# Mus musculus Gabrg1 (Gamma-aminobutyric acid receptor subunit gamma-1)

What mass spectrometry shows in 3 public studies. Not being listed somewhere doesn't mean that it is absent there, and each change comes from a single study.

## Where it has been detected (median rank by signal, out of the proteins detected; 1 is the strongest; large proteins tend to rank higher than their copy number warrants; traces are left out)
- hypothalamus; #4600 of 6700 (2 studies, 4300 to 5000)

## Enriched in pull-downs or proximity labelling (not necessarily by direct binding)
- immunoprecipitates from mouse hippocampus extract | anti-α1 IP vs anti-Gria2/3 control IP | quantified only in Hc α1 IP (n=4)
- immunoprecipitates from mouse hippocampus extract | anti-α5 IP vs anti-Gria2/3 control IP | quantified only in Hc α5 IP (n=4)
- immunoprecipitates from mouse olfactory bulb extract | anti-α1 IP vs anti-Gria2/3 control IP | quantified only in OB α1 IP (n=4)